Sus scrofa UQCRB (Cytochrome b-c1 complex subunit 7)

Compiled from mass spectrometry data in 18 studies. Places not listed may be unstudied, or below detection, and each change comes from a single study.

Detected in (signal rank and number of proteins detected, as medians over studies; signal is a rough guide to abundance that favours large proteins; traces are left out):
• heart left ventricle | no. 64 of 1300 (1 study)
• longissimus dorsi muscle | no. 280 of 5100 (1 study)
• anterior pituitary cells | no. 370 of 6400 (1 study)
• granulosa cells | no. 320 of 3100 (1 study)
• skeletal muscle | no. 280 of 1900 (2 studies, 260 to 300)
• heart | no. 270 of 1400 (1 study)
• lung | no. 280 of 920 (1 study)
• sperm | no. 320 of 1300 (1 study)
• pancreatic ductal organoids | no. 1200 of 8300 (1 study)
• pancreas | no. 1300 of 6500 (2 studies, 1100 to 1600)
• liver | no. 960 of 1900 (1 study)
• lung | no. 1500 of 4200 (2 studies, 1300 to 1700)
• lung lower lobe | no. 1300 of 3200 (1 study)
• lung upper lobe | no. 1200 of 2900 (1 study)
• vocal fold | no. 1000 of 1600 (1 study)
• fermented sausage (Sus scrofa with Lactococcus lactis) | no. 1100 of 1900 (1 study)
• oocytes | no. 1200 of 1700 (1 study)
• airway leukocytes | no. 1500 of 2400 (1 study)

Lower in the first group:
• 6 months vs 0 months old, small-body Lijiang pigs — longissimus dorsi muscle of small-body Lijiang pigs — 1.6x (n=3)